## Gallus gallus WDR12 (Ribosome biogenesis protein WDR12)

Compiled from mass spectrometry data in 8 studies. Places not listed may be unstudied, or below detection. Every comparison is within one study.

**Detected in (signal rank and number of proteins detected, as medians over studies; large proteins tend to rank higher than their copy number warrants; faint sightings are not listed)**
- DT40 cells — rank 780 of 5100 (2 studies, 740 to 830)
- chondrogenic micromass culture — rank 1500 of 5900 (1 study)
- midbrain — rank 1500 of 5800 (1 study)
- bursa of Fabricius (Gallus gallus with Reticuloendotheliosis virus) — rank 2200 of 5600 (1 study)
- brain — rank 3800 of 6300 (1 study)
- liver — rank 3500 of 5300 (1 study)

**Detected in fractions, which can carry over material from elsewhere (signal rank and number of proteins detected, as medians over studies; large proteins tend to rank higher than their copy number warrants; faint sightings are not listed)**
- DT40 cells, chromatin — rank 360 of 4200 (1 study)

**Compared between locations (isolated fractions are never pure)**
- Gallus gallus embryo cells; migrasomes (collagen) vs cell body: 2.4× lower (n=3)
- Gallus gallus embryo cells; migrasomes (trypsin) vs cell body: 2.1× lower (n=2)